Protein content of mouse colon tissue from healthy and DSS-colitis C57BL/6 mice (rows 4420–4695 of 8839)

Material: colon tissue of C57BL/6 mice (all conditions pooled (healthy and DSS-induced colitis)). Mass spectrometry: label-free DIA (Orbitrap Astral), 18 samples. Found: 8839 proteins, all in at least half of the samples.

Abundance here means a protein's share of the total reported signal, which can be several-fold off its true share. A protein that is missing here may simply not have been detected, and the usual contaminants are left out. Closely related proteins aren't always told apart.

| gene | name | abundance (ppm) | found in |
| --- | --- | --- | --- |
| Col5a2 | Collagen alpha-2(V) chain | 23 | 18/18 |
| Gucy1a1 | Guanylate cyclase soluble subunit alpha-1 | 23 | 18/18 |
| Spon2 | Spondin-2 | 23 | 17/18 |
| Afg3l1 | Mitochondrial inner membrane m-AAA protease component AFG3L1 | 23 | 18/18 |
| Gucy2c | Guanylyl cyclase C | 23 | 18/18 |
| Shoc2 | Leucine-rich repeat protein SHOC-2 | 23 | 18/18 |
| Tada3 | Transcriptional adapter 3 | 23 | 18/18 |
| Morc3 | MORC family CW-type zinc finger protein 3 | 23 | 18/18 |
| Syne3 | Nesprin-3 | 23 | 18/18 |
| Coq3 | Ubiquinone biosynthesis O-methyltransferase, mitochondrial | 23 | 18/18 |
| Ciao1 | Probable cytosolic iron-sulfur protein assembly protein CIAO1 | 23 | 18/18 |
| Glrx5 | Glutaredoxin-related protein 5, mitochondrial | 23 | 18/18 |
| Yrdc | Threonylcarbamoyl-AMP synthase | 23 | 18/18 |
| Vps50 | Syndetin | 23 | 18/18 |
| Lipe | Hormone-sensitive lipase | 23 | 18/18 |
| Tprkb | EKC/KEOPS complex subunit Tprkb | 23 | 18/18 |
| Myo5a | Unconventional myosin-Va | 23 | 18/18 |
| Tubgcp2 | Gamma-tubulin complex component 2 | 23 | 18/18 |
| Dock8 | Dedicator of cytokinesis protein 8 | 23 | 18/18 |
| Rpp30 | Ribonuclease P protein subunit p30 | 23 | 18/18 |
| Hs2st1 | Heparan sulfate 2-O-sulfotransferase 1 | 23 | 18/18 |
| Tcn2 | Transcobalamin-2 | 23 | 18/18 |
| Srp19 | Signal recognition particle 19 kDa protein | 23 | 18/18 |
| Sytl1 | Synaptotagmin-like protein 1 | 23 | 18/18 |
| Zpr1 | Zinc finger protein ZPR1 | 23 | 18/18 |
| Polr2d | DNA-directed RNA polymerase II subunit RPB4 | 23 | 18/18 |
| Ppm1h | Protein phosphatase 1H | 23 | 18/18 |
| Plekha2 | Pleckstrin homology domain-containing family A member 2 | 23 | 18/18 |
| Dock9 | Dedicator of cytokinesis protein 9 | 23 | 18/18 |
| Igkv9-120 | Immunoglobulin kappa chain variable 9-120 | 23 | 18/18 |
| Pdp1 | [Pyruvate dehydrogenase [acetyl-transferring]]-phosphatase 1, mitochondrial | 23 | 18/18 |
| Pip5k1c | Phosphatidylinositol 4-phosphate 5-kinase type-1 gamma | 23 | 18/18 |
| Rpp38 | Ribonuclease P protein subunit p38 | 23 | 18/18 |
| Cdcp1 | CUB domain-containing protein 1 | 23 | 18/18 |
| Dhrs3 | Short-chain dehydrogenase/reductase 3 | 23 | 18/18 |
| Atf7 | Cyclic AMP-dependent transcription factor ATF-7 | 23 | 18/18 |
| Tatdn1 | Deoxyribonuclease TATDN1 | 23 | 18/18 |
| Ypel5 | Protein yippee-like 5 | 23 | 18/18 |
| Tle1 | Transducin-like enhancer protein 1 | 23 | 18/18 |
| H2-DMb1 | Class II histocompatibility antigen, M beta 1 chain | 23 | 18/18 |
| Fcer1g | High affinity immunoglobulin epsilon receptor subunit gamma | 23 | 18/18 |
| Letmd1 | LETM1 domain-containing protein 1 | 23 | 18/18 |
| Nhlrc3 | NHL repeat-containing protein 3 | 23 | 18/18 |
| Pithd1 | PITH domain-containing protein 1 | 23 | 18/18 |
| Rnf181 | E3 ubiquitin-protein ligase RNF181 | 23 | 18/18 |
| Sin3a | Paired amphipathic helix protein Sin3a | 23 | 18/18 |
| Stx8 | Syntaxin-8 | 23 | 18/18 |
| Chchd7 | Coiled-coil-helix-coiled-coil-helix domain-containing protein 7 | 23 | 18/18 |
| Dolpp1 | Dolichyldiphosphatase 1 | 23 | 18/18 |
| Bag5 | BAG family molecular chaperone regulator 5 | 23 | 18/18 |
| Eef1e1 | Eukaryotic translation elongation factor 1 epsilon-1 | 23 | 18/18 |
| Asf1a | Histone chaperone ASF1A | 23 | 18/18 |
| Afm | Afamin | 23 | 18/18 |
| Copz2 | Coatomer subunit zeta-2 | 23 | 18/18 |
| Gpkow | G-patch domain and KOW motifs-containing protein | 23 | 18/18 |
| Hpgd | 15-hydroxyprostaglandin dehydrogenase [NAD(+)] | 23 | 18/18 |
| Ntaq1 | Protein N-terminal glutamine amidohydrolase | 23 | 18/18 |
| Lyplal1 | Lysophospholipase-like protein 1 | 23 | 18/18 |
| Gtf2a2 | Transcription initiation factor IIA subunit 2 | 23 | 18/18 |
| Pelo | Protein pelota homolog | 23 | 18/18 |
| Rab3a | Ras-related protein Rab-3A | 23 | 18/18 |
| Rint1 | RAD50-interacting protein 1 | 23 | 18/18 |
| Ubr2 | E3 ubiquitin-protein ligase UBR2 | 23 | 18/18 |
| Cartpt | Cocaine- and amphetamine-regulated transcript protein | 23 | 18/18 |
| Mcl1 | Induced myeloid leukemia cell differentiation protein Mcl-1 homolog | 23 | 18/18 |
| Camsap3 | Calmodulin-regulated spectrin-associated protein 3 | 23 | 18/18 |
| Polb | DNA polymerase beta | 23 | 18/18 |
| Atrx | Transcriptional regulator ATRX | 23 | 18/18 |
| Rims1 | Regulating synaptic membrane exocytosis protein 1 | 23 | 18/18 |
| Siglec1 | Sialoadhesin | 23 | 18/18 |
| Stk10 | Serine/threonine-protein kinase 10 | 23 | 18/18 |
| Zc3h11a | Zinc finger CCCH domain-containing protein 11A | 23 | 18/18 |
| Fbn2 | Fibrillin-2 | 23 | 17/18 |
| Mfn2 | Mitofusin-2 | 23 | 18/18 |
| Rmc1 | Regulator of MON1-CCZ1 complex | 22 | 18/18 |
| Mtpap | Poly(A) RNA polymerase, mitochondrial | 22 | 18/18 |
| Glmp | Glycosylated lysosomal membrane protein | 22 | 18/18 |
| Uqcc3 | Ubiquinol-cytochrome-c reductase complex assembly factor 3 | 22 | 18/18 |
| P01665 | Ig kappa chain V-III region PC 7043 | 22 | 18/18 |
| Nhp2 | H/ACA ribonucleoprotein complex subunit 2 | 22 | 18/18 |
| Sycn | Syncollin | 22 | 18/18 |
| Mettl16 | RNA N(6)-adenosine-methyltransferase METTL16 | 22 | 18/18 |
| Lrrc1 | Leucine-rich repeat-containing protein 1 | 22 | 18/18 |
| Ncbp2 | Nuclear cap-binding protein subunit 2 | 22 | 18/18 |
| Pip4k2a | Phosphatidylinositol 5-phosphate 4-kinase type-2 alpha | 22 | 18/18 |
| Ints10 | Integrator complex subunit 10 | 22 | 18/18 |
| Irf2bp1 | Interferon regulatory factor 2-binding protein 1 | 22 | 18/18 |
| Map1a | Microtubule-associated protein 1A | 22 | 18/18 |
| Acyp2 | Acylphosphatase-2 | 22 | 18/18 |
| Scg3 | Secretogranin-3 | 22 | 18/18 |
| Dda1 | DET1- and DDB1-associated protein 1 | 22 | 18/18 |
| Qki | KH domain-containing RNA-binding protein QKI | 22 | 18/18 |
| Bola3 | BolA-like protein 3 | 22 | 18/18 |
| Bin2 | Bridging integrator 2 | 22 | 18/18 |
| Rpp25l | Ribonuclease P protein subunit p25-like protein | 22 | 18/18 |
| Agtpbp1 | Cytosolic carboxypeptidase 1 | 22 | 18/18 |
| Timmdc1 | Complex I assembly factor TIMMDC1, mitochondrial | 22 | 18/18 |
| Morf4l2 | Mortality factor 4-like protein 2 | 22 | 18/18 |
| Rpe | Ribulose-phosphate 3-epimerase | 22 | 18/18 |
| Ubac2 | Ubiquitin-associated domain-containing protein 2 | 22 | 18/18 |
| Cox7a2l | Cytochrome c oxidase subunit 7A2-like, mitochondrial | 22 | 18/18 |
| Gnpda2 | Glucosamine-6-phosphate deaminase 2 | 22 | 18/18 |
| Grcc10 | Protein C10 | 22 | 18/18 |
| Tmem30a | Cell cycle control protein 50A | 22 | 18/18 |
| Ppan | Suppressor of SWI4 1 homolog | 22 | 18/18 |
| Nr3c1 | Glucocorticoid receptor | 22 | 18/18 |
| Gpalpp1 | GPALPP motifs-containing protein 1 | 22 | 18/18 |
| Aim2 | Interferon-inducible protein AIM2 | 22 | 18/18 |
| Ddx20 | Probable ATP-dependent RNA helicase DDX20 | 22 | 18/18 |
| Hgfac | Hepatocyte growth factor activator serine protease | 22 | 18/18 |
| Agap3 | Arf-GAP with GTPase, ANK repeat and PH domain-containing protein 3 | 22 | 18/18 |
| Crp | C-reactive protein | 22 | 17/18 |
| Mrpl16 | Large ribosomal subunit protein uL16m | 22 | 18/18 |
| Mul1 | Mitochondrial ubiquitin ligase activator of NFKB 1 | 22 | 18/18 |
| Psen1 | Presenilin-1 | 22 | 18/18 |
| Lrch3 | DISP complex protein LRCH3 | 22 | 18/18 |
| Anapc4 | Anaphase-promoting complex subunit 4 | 22 | 18/18 |
| Dnajc24 | DnaJ homolog subfamily C member 24 | 22 | 18/18 |
| Pum3 | Pumilio homolog 3 | 22 | 18/18 |
| Smarce1 | SWI/SNF-related matrix-associated actin-dependent regulator of chromatin subfamily E member 1 | 22 | 18/18 |
| Thbd | Thrombomodulin | 22 | 18/18 |
| Stum | Protein stum homolog | 22 | 18/18 |
| Alox5ap | Arachidonate 5-lipoxygenase-activating protein | 22 | 18/18 |
| Casp4 | Caspase-4 | 22 | 18/18 |
| Thoc5 | THO complex subunit 5 homolog | 22 | 18/18 |
| Daglb | Diacylglycerol lipase-beta | 22 | 18/18 |
| Q8VE95 | UPF0598 protein C8orf82 homolog | 22 | 18/18 |
| Tmco6 | Transmembrane and coiled-coil domain-containing protein 6 | 22 | 18/18 |
| Ddx47 | Probable ATP-dependent RNA helicase DDX47 | 22 | 18/18 |
| Nol6 | Nucleolar protein 6 | 22 | 18/18 |
| Slc37a1 | Glucose-6-phosphate exchanger SLC37A1 | 22 | 18/18 |
| Rdh10 | Retinol dehydrogenase 10 | 22 | 18/18 |
| Arap1 | Arf-GAP with Rho-GAP domain, ANK repeat and PH domain-containing protein 1 | 22 | 18/18 |
| Nvl | Nuclear valosin-containing protein-like | 22 | 18/18 |
| Akap7 | A-kinase anchor protein 7 isoform gamma | 22 | 18/18 |
| Tmem63a | Mechanosensitive cation channel TMEM63A | 22 | 18/18 |
| Pold3 | DNA polymerase delta subunit 3 | 22 | 18/18 |
| Bcl2l13 | Bcl-2-like protein 13 | 22 | 18/18 |
| Cryzl2 | Quinone oxidoreductase-like protein 2 | 22 | 18/18 |
| Smad2 | Mothers against decapentaplegic homolog 2 | 22 | 18/18 |
| Ubxn7 | UBX domain-containing protein 7 | 22 | 18/18 |
| Gng11 | Guanine nucleotide-binding protein G(I)/G(S)/G(O) subunit gamma-11 | 22 | 18/18 |
| Dcaf11 | DDB1- and CUL4-associated factor 11 | 22 | 18/18 |
| Inmt | Indolethylamine N-methyltransferase | 22 | 18/18 |
| Tmprss6 | Transmembrane protease serine 6 | 22 | 10/18 |
| Nfkbia | NF-kappa-B inhibitor alpha | 22 | 18/18 |
| Tmem223 | Transmembrane protein 223 | 22 | 18/18 |
| Fam83b | Protein FAM83B | 22 | 18/18 |
| Fzd7 | Frizzled-7 | 22 | 18/18 |
| Arhgap35 | Rho GTPase-activating protein 35 | 22 | 18/18 |
| Imp4 | U3 small nucleolar ribonucleoprotein protein IMP4 | 22 | 18/18 |
| Fry | Protein furry homolog | 22 | 18/18 |
| Cntn1 | Contactin-1 | 22 | 18/18 |
| Cars2 | Probable cysteine--tRNA ligase, mitochondrial | 22 | 18/18 |
| Nsun5 | 28S rRNA (cytosine-C(5))-methyltransferase | 22 | 18/18 |
| Ssh2 | Protein phosphatase Slingshot homolog 2 | 22 | 18/18 |
| Clcc1 | Chloride channel CLIC-like protein 1 | 22 | 18/18 |
| Btd | Biotinidase | 22 | 18/18 |
| Mtus1 | Microtubule-associated tumor suppressor 1 homolog | 22 | 18/18 |
| Cd59a | CD59A glycoprotein | 22 | 18/18 |
| Mgat3 | Beta-1,4-mannosyl-glycoprotein 4-beta-N-acetylglucosaminyltransferase | 21 | 18/18 |
| Vsig10 | V-set and immunoglobulin domain-containing protein 10 | 21 | 18/18 |
| Sec16b | Protein transport protein Sec16B | 21 | 18/18 |
| Fam3c | Protein FAM3C | 21 | 18/18 |
| Cyp2d10 | Cytochrome P450 2D10 | 21 | 18/18 |
| Serpind1 | Heparin cofactor 2 | 21 | 18/18 |
| Sh2b1 | SH2B adapter protein 1 | 21 | 18/18 |
| Rrp1 | Ribosomal RNA processing protein 1 homolog A | 21 | 18/18 |
| Cep128 | Centrosomal protein of 128 kDa | 21 | 18/18 |
| N4bp3 | NEDD4-binding protein 3 | 21 | 17/18 |
| Exosc5 | Exosome complex component RRP46 | 21 | 18/18 |
| Washc2 | WASH complex subunit 2 | 21 | 18/18 |
| Pbrm1 | Protein polybromo-1 | 21 | 18/18 |
| Grb7 | Growth factor receptor-bound protein 7 | 21 | 18/18 |
| Mink1 | Misshapen-like kinase 1 | 21 | 18/18 |
| Ptprj | Receptor-type tyrosine-protein phosphatase eta | 21 | 18/18 |
| Myzap | Myocardial zonula adherens protein | 21 | 18/18 |
| Anapc1 | Anaphase-promoting complex subunit 1 | 21 | 18/18 |
| Utp15 | U3 small nucleolar RNA-associated protein 15 homolog | 21 | 18/18 |
| Hikeshi | Protein Hikeshi | 21 | 18/18 |
| Pi4k2a | Phosphatidylinositol 4-kinase type 2-alpha | 21 | 18/18 |
| P01671 | Ig kappa chain V-III region PC 7175 | 21 | 18/18 |
| Arhgap5 | Rho GTPase-activating protein 5 | 21 | 18/18 |
| Iqsec2 | IQ motif and SEC7 domain-containing protein 2 | 21 | 18/18 |
| Crocc | Rootletin | 21 | 18/18 |
| Myd88 | Myeloid differentiation primary response protein MyD88 | 21 | 18/18 |
| Ddx50 | ATP-dependent RNA helicase DDX50 | 21 | 18/18 |
| Slc4a4 | Electrogenic sodium bicarbonate cotransporter 1 | 21 | 18/18 |
| Mfsd6 | Major facilitator superfamily domain-containing protein 6 | 21 | 18/18 |
| Mxra8 | Matrix remodeling-associated protein 8 | 21 | 18/18 |
| Znf622 | Cytoplasmic 60S subunit biogenesis factor ZNF622 | 21 | 18/18 |
| Chi3l1 | Chitinase-3-like protein 1 | 21 | 18/18 |
| Psme3ip1 | PSME3-interacting protein | 21 | 18/18 |
| Ikbip | Inhibitor of nuclear factor kappa-B kinase-interacting protein | 21 | 18/18 |
| Edem3 | ER degradation-enhancing alpha-mannosidase-like protein 3 | 21 | 18/18 |
| Abcb10 | ATP-binding cassette sub-family B member 10, mitochondrial | 21 | 18/18 |
| Gosr2 | Golgi SNAP receptor complex member 2 | 21 | 18/18 |
| Nsd3 | Histone-lysine N-methyltransferase NSD3 | 21 | 18/18 |
| Ppp2r1b | Serine/threonine-protein phosphatase 2A 65 kDa regulatory subunit A beta isoform | 21 | 18/18 |
| Rabggtb | Geranylgeranyl transferase type-2 subunit beta | 21 | 18/18 |
| Zcchc14 | Zinc finger CCHC domain-containing protein 14 | 21 | 14/18 |
| Plcl2 | Inactive phospholipase C-like protein 2 | 21 | 18/18 |
| Ubxn8 | UBX domain-containing protein 8 | 21 | 18/18 |
| Fam32a | Protein FAM32A | 21 | 18/18 |
| Rwdd4 | RWD domain-containing protein 4 | 21 | 18/18 |
| Alg3 | Dol-P-Man:Man(5)GlcNAc(2)-PP-Dol alpha-1,3-mannosyltransferase | 21 | 18/18 |
| Pole3 | DNA polymerase epsilon subunit 3 | 21 | 18/18 |
| Cdk4 | Cyclin-dependent kinase 4 | 21 | 18/18 |
| Epc1 | Enhancer of polycomb homolog 1 | 21 | 18/18 |
| Coa7 | Cytochrome c oxidase assembly factor 7 | 21 | 18/18 |
| Slc13a2 | Solute carrier family 13 member 2 | 21 | 18/18 |
| Slc9a3 | Sodium/hydrogen exchanger 3 | 21 | 18/18 |
| Znf598 | E3 ubiquitin-protein ligase ZNF598 | 21 | 18/18 |
| Pfkfb4 | 6-phosphofructo-2-kinase/fructose-2,6-bisphosphatase 4 | 21 | 18/18 |
| Vat1l | Synaptic vesicle membrane protein VAT-1 homolog-like | 21 | 18/18 |
| Grwd1 | Glutamate-rich WD repeat-containing protein 1 | 21 | 18/18 |
| Kiaa0319l | Dyslexia-associated protein KIAA0319-like protein | 21 | 18/18 |
| Fbln2 | Fibulin-2 | 21 | 18/18 |
| Arhgef12 | Rho guanine nucleotide exchange factor 12 | 21 | 18/18 |
| Bcar1 | Breast cancer anti-estrogen resistance protein 1 | 21 | 18/18 |
| Bcl10 | B-cell lymphoma/leukemia 10 | 21 | 18/18 |
| Dffa | DNA fragmentation factor subunit alpha | 21 | 18/18 |
| Crlf3 | Cytokine receptor-like factor 3 | 21 | 18/18 |
| Mrpl35 | Large ribosomal subunit protein bL35m | 21 | 18/18 |
| Khdrbs3 | KH domain-containing, RNA-binding, signal transduction-associated protein 3 | 21 | 18/18 |
| Meaf6 | Chromatin modification-related protein MEAF6 | 21 | 18/18 |
| Rnf214 | RING finger protein 214 | 21 | 18/18 |
| Lsm5 | U6 snRNA-associated Sm-like protein LSm5 | 21 | 18/18 |
| Rab4a | Ras-related protein Rab-4A | 21 | 18/18 |
| Hat1 | Histone acetyltransferase type B catalytic subunit | 21 | 18/18 |
| Agfg1 | Arf-GAP domain and FG repeat-containing protein 1 | 21 | 18/18 |
| Gsk3a | Glycogen synthase kinase-3 alpha | 21 | 18/18 |
| Trex1 | Three-prime repair exonuclease 1 | 21 | 18/18 |
| Dapk2 | Death-associated protein kinase 2 | 21 | 18/18 |
| Eloa | Elongin-A | 21 | 18/18 |
| Cdkn2c | Cyclin-dependent kinase 4 inhibitor C | 21 | 18/18 |
| Hmcn2 | Hemicentin-2 | 21 | 18/18 |
| Champ1 | Chromosome alignment-maintaining phosphoprotein 1 | 21 | 18/18 |
| Pigk | GPI-anchor transamidase | 21 | 18/18 |
| Mepce | 7SK snRNA methylphosphate capping enzyme | 21 | 18/18 |
| Dnah5 | Dynein axonemal heavy chain 5 | 21 | 17/18 |
| Ppt2 | Lysosomal thioesterase PPT2 | 21 | 18/18 |
| Napb | Beta-soluble NSF attachment protein | 21 | 18/18 |
| Hif1an | Hypoxia-inducible factor 1-alpha inhibitor | 21 | 18/18 |
| Dram2 | DNA damage-regulated autophagy modulator protein 2 | 21 | 18/18 |
| P3h1 | Prolyl 3-hydroxylase 1 | 21 | 18/18 |
| Pde6d | Retinal rod rhodopsin-sensitive cGMP 3',5'-cyclic phosphodiesterase subunit delta | 21 | 18/18 |
| Ly6d | Lymphocyte antigen 6D | 21 | 18/18 |
| Anxa13 | Annexin A13 | 21 | 18/18 |
| Insr | Insulin receptor | 21 | 18/18 |
| Rrp15 | RRP15-like protein | 21 | 18/18 |
| Slain2 | SLAIN motif-containing protein 2 | 21 | 18/18 |
| Mrps11 | Small ribosomal subunit protein uS11m | 21 | 18/18 |
| Faim | Fas apoptotic inhibitory molecule 1 | 21 | 18/18 |
| Inpp4a | Inositol polyphosphate-4-phosphatase type I A | 21 | 18/18 |
| Yipf1 | Protein YIPF1 | 21 | 18/18 |
| Hspa12b | Heat shock 70 kDa protein 12B | 21 | 18/18 |
| Slc38a10 | Solute carrier family 38 member 10 | 21 | 18/18 |
| Pkn2 | Serine/threonine-protein kinase N2 | 21 | 18/18 |
| Ca8 | Carbonic anhydrase-related protein | 21 | 18/18 |
| Ankrd28 | Serine/threonine-protein phosphatase 6 regulatory ankyrin repeat subunit A | 21 | 18/18 |
| Snx15 | Sorting nexin-15 | 21 | 18/18 |
| Mff | Mitochondrial fission factor | 21 | 18/18 |
| Ciao2b | Cytosolic iron-sulfur assembly component 2B | 21 | 18/18 |
| Carmil2 | Capping protein, Arp2/3 and myosin-I linker protein 2 | 21 | 17/18 |
| Adamtsl4 | ADAMTS-like protein 4 | 21 | 18/18 |
| Secisbp2 | Selenocysteine insertion sequence-binding protein 2 | 21 | 18/18 |
| Mrps7 | Small ribosomal subunit protein uS7m | 21 | 18/18 |
| Osbpl2 | Oxysterol-binding protein-related protein 2 | 20 | 18/18 |
| Fabp3 | Fatty acid-binding protein, heart | 20 | 18/18 |
| Elmo3 | Engulfment and cell motility protein 3 | 20 | 18/18 |
| Cand2 | Cullin-associated NEDD8-dissociated protein 2 | 20 | 18/18 |
| Cdkn1b | Cyclin-dependent kinase inhibitor 1B | 20 | 18/18 |
| Dctpp1 | dCTP pyrophosphatase 1 | 20 | 18/18 |
| Rimoc1 | RAB7A-interacting MON1-CCZ1 complex subunit 1 | 20 | 18/18 |
| Apobec3 | DNA dC->dU-editing enzyme APOBEC-3 | 20 | 18/18 |